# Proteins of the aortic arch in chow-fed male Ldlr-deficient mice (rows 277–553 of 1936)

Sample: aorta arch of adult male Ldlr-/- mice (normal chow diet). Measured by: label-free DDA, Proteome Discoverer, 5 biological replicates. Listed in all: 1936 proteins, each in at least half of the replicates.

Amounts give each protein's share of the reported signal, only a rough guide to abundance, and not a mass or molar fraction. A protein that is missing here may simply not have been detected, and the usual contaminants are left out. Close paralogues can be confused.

277. Uchl1 [0.033%]
278. Aspn [0.033%]
279. Canx [0.033%]
280. Prdx6 [0.032%]
281. Des [0.032%]
282. Stip1 [0.032%]
283. Rrbp1 [0.032%]
284. Ppp1cb [0.031%]
285. Serpina1e [0.031%]
286. Pdha1 [0.031%]
287. Hpx [0.031%]
288. Lamb2 [0.03%]
289. Sod3 [0.03%]
290. Anxa7 [0.029%]
291. Psma7 [0.029%]
292. Cox4i1 [0.029%]
293. Hadh [0.029%]
294. Fh [0.029%]
295. Pygb [0.029%]
296. Ncl [0.029%]
297. Itga8 [0.028%]
298. Rplp2 [0.028%]
299. Pdia4 [0.028%]
300. Sorbs2 [0.028%]
301. Capns1 [0.028%]
302. Pvalb [0.027%]
303. Rpl13 [0.027%]
304. Esyt1 [0.027%]
305. Rab12 [0.027%]
306. Asap2 [0.027%]
307. Lamc1 [0.027%]
308. Mcam [0.026%]
309. Sorbs1 [0.026%]
310. Sdha [0.026%]
311. Vdac2 [0.026%]
312. Dld [0.026%]
313. Ephx1 [0.026%]
314. Arpc2 [0.026%]
315. Ldb3 [0.025%]
316. Col14a1 [0.025%]
317. Myof [0.025%]
318. Cavin2 [0.025%]
319. S100a10 [0.025%]
320. Cct2 [0.025%]
321. Cox5b-ps [0.025%]
322. Pdhb [0.025%]
323. Ces1d [0.025%]
324. Dynll1 [0.025%]
325. Pdia6 [0.024%]
326. S100a4 [0.024%]
327. Pdcd6ip [0.024%]
328. Idh1 [0.024%]
329. Atp5po [0.024%]
330. Echs1 [0.024%]
331. Ndufs1 [0.024%]
332. Ivd [0.024%]
333. Ighm [0.023%]
334. Ppp1r12b [0.023%]
335. Ahcy [0.023%]
336. Hspe1 [0.023%]
337. Septin7 [0.023%]
338. Gatd3 [0.023%]
339. Itgav [0.023%]
340. Idh3b [0.023%]
341. Me1 [0.023%]
342. Fga [0.023%]
343. Pgm1 [0.022%]
344. Capzb [0.022%]
345. Sod2 [0.022%]
346. Esd [0.022%]
347. Pdcd10 [0.022%]
348. Atp2b4 [0.022%]
349. Cox5a [0.022%]
350. Ehd4 [0.022%]
351. Tppp3 [0.022%]
352. Lasp1 [0.022%]
353. Decr1 [0.021%]
354. Anxa11 [0.021%]
355. Septin2 [0.021%]
356. Atp5f1d [0.021%]
357. Rplp0 [0.021%]
358. Rack1 [0.021%]
359. Vcan [0.021%]
360. Cacna2d1 [0.021%]
361. Sun2 [0.021%]
362. Cdc42 [0.021%]
363. Ncam1 [0.021%]
364. Clu [0.021%]
365. Dlst [0.021%]
366. Myh10 [0.021%]
367. Pdlim5 [0.021%]
368. Pgam2 [0.021%]
369. Lta4h [0.021%]
370. 9530053A07Rik [0.021%]
371. Rps3a [0.021%]
372. Taldo1 [0.021%]
373. Ap2b1 [0.02%]
374. Rhoa [0.02%]
375. Efhd2 [0.02%]
376. Fbn1 [0.02%]
377. Hk1 [0.02%]
378. Pcbp1 [0.02%]
379. Septin9 [0.02%]
380. Hnrnpa3 [0.02%]
381. Blvrb [0.02%]
382. Tufm [0.02%]
383. Actr2 [0.02%]
384. Rpn2 [0.019%]
385. Ndufa4 [0.019%]
386. Slc25a5 [0.019%]
387. Dpep1 [0.019%]
388. Gng12 [0.019%]
389. Kif5b [0.019%]
390. Ppib [0.019%]
391. Vat1 [0.019%]
392. Ddx3x [0.019%]
393. Got1 [0.019%]
394. Tpm4 [0.019%]
395. Capza2 [0.019%]
396. Cct4 [0.019%]
397. Gdi1 [0.018%]
398. Atl3 [0.018%]
399. Cndp2 [0.018%]
400. Ehd1 [0.018%]
401. Pawr [0.018%]
402. Tmem43 [0.018%]
403. Capg [0.018%]
404. Eea1 [0.018%]
405. Hspa2 [0.018%]
406. Arpc1b [0.018%]
407. Ube2n [0.018%]
408. Prdx3 [0.018%]
409. Rtn4 [0.017%]
410. Suclg1 [0.017%]
411. Igfbp7 [0.017%]
412. Rpsa [0.017%]
413. Eif4a1 [0.017%]
414. Etfdh [0.017%]
415. Arpc4 [0.017%]
416. Ces1c [0.017%]
417. Acly [0.017%]
418. Gm20431 [0.017%]
419. Cct8 [0.017%]
420. Impa1 [0.017%]
421. Sec22b [0.017%]
422. Tpm3 [0.017%]
423. Myh9 [0.016%]
424. Sncg [0.016%]
425. Rps3 [0.016%]
426. Vps35 [0.016%]
427. Tmed10 [0.016%]
428. Atp5pb [0.016%]
429. Cttn [0.016%]
430. Dtna [0.016%]
431. Flii [0.016%]
432. Mapk1 [0.016%]
433. Sdhb [0.016%]
434. Spr [0.016%]
435. Svil [0.016%]
436. Dlat [0.016%]
437. Eef1d [0.016%]
438. Hint1 [0.016%]
439. Oat [0.015%]
440. Enah [0.015%]
441. Psme1 [0.015%]
442. Eml2 [0.015%]
443. Pfkp [0.015%]
444. Serpinc1 [0.015%]
445. Ak3 [0.015%]
446. Plcd1 [0.015%]
447. Tpd52l2 [0.015%]
448. Cand1 [0.015%]
449. Nucb1 [0.015%]
450. Hdlbp [0.015%]
451. Rac1 [0.015%]
452. Cd200 [0.015%]
453. Psma5 [0.015%]
454. Atp5pd [0.015%]
455. Sf3b3 [0.015%]
456. Tes [0.015%]
457. Fth1 [0.015%]
458. Cct3 [0.015%]
459. Rpl12 [0.015%]
460. Pacsin2 [0.014%]
461. Usp5 [0.014%]
462. Ctsd [0.014%]
463. Pura [0.014%]
464. Ppp1r14a [0.014%]
465. Glo1 [0.014%]
466. Phb1 [0.014%]
467. Slc25a12 [0.014%]
468. Cyb5a [0.014%]
469. Mvp [0.014%]
470. Cryab [0.014%]
471. Gpx1 [0.014%]
472. Tgm2 [0.014%]
473. Hip1 [0.014%]
474. Lama4 [0.014%]
475. Acan [0.014%]
476. Hyou1 [0.014%]
477. Chchd3 [0.014%]
478. Camk2d [0.014%]
479. Akr1a1 [0.014%]
480. Apoa2 [0.014%]
481. Gpx3 [0.014%]
482. Atic [0.014%]
483. Acads [0.014%]
484. Copa [0.014%]
485. Hnrnpl [0.014%]
486. Vasp [0.014%]
487. Cct5 [0.013%]
488. Cycs [0.013%]
489. Lmnb2 [0.013%]
490. Sfxn3 [0.013%]
491. Dctn2 [0.013%]
492. Fgg [0.013%]
493. Asph [0.013%]
494. Ugp2 [0.013%]
495. Rab10 [0.013%]
496. Ran [0.013%]
497. Atp5c1 [0.013%]
498. Vapa [0.013%]
499. Crip2 [0.013%]
500. Kpnb1 [0.013%]
501. Sumo2 [0.013%]
502. Serpinb6b [0.013%]
503. Fgb [0.013%]
504. Hnrnpu [0.013%]
505. Cox6c [0.013%]
506. Hmgb1 [0.013%]
507. Atp5pf [0.013%]
508. Clic1 [0.013%]
509. Cct6a [0.013%]
510. Cltb [0.013%]
511. Pcx [0.012%]
512. Syncrip [0.012%]
513. Pgd [0.012%]
514. Glod4 [0.012%]
515. Rps18-ps5 [0.012%]
516. Psmc3 [0.012%]
517. Aldh7a1 [0.012%]
518. Esyt2 [0.012%]
519. Serpine2 [0.012%]
520. Serpina1b [0.012%]
521. Suclg2 [0.012%]
522. Igkc [0.012%]
523. Lypd8l [0.012%]
524. Hspb7 [0.012%]
525. Bcap31 [0.012%]
526. Rtn3 [0.012%]
527. Atp5me [0.012%]
528. Uqcrfs1 [0.012%]
529. Eprs1 [0.012%]
530. Rps2 [0.012%]
531. Hbb-b2 [0.012%]
532. Pon3 [0.012%]
533. Copg1 [0.011%]
534. Dars1 [0.011%]
535. Vwa5a [0.011%]
536. Kank2 [0.011%]
537. Ahsg [0.011%]
538. Uggt1 [0.011%]
539. Psma6 [0.011%]
540. Filip1l [0.011%]
541. Rab7a [0.011%]
542. Nedd4 [0.011%]
543. Mtpn [0.011%]
544. Sgcd [0.011%]
545. Pdlim4 [0.011%]
546. St13 [0.011%]
547. Cox7a2 [0.011%]
548. Cfh [0.011%]
549. Serpinb9 [0.011%]
550. Pbxip1 [0.011%]
551. Rpl6 [0.011%]
552. Rpl11 [0.011%]
553. Psma1 [0.011%]